# 5573974 – 60S acidic ribosomal protein P0 in Aedes aegypti [Q1HR99]

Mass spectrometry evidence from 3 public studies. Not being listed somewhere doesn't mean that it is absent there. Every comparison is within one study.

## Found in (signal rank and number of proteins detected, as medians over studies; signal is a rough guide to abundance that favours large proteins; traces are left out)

larva [#45 of 860 (1 study)]
adult female [#55 of 450 (1 study)]
embryo (Aedes aegypti with Wolbachia pipientis) [#120 of 1000 (1 study)]
Aag-2 cells [#210 of 1400 (1 study)]
testis (Aedes aegypti with Wolbachia pipientis) [#280 of 2400 (1 study)]
Aag-2 cells (Aedes aegypti with Chikungunya virus) [#280 of 1300 (1 study)]